## Drosophila melanogaster Jhbp1 – Juvenile hormone binding protein 1

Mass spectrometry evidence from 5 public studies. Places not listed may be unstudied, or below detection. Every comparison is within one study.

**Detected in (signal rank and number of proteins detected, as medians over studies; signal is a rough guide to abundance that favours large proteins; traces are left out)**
• head  #2000 of 5300 (3 studies, 1200 to 2600)
• prepupa  #2800 of 6900 (1 study)

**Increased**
• heterozygous atg2 mutation vs mtDNA mutator alone [whole third instar Drosophila melanogaster larvae]: 1.7-fold (n=4)

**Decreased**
• POLγ exonuclease-deficient mtDNA mutator vs tamas wild-type control [whole third instar Drosophila melanogaster larvae]: 2-fold (n=4)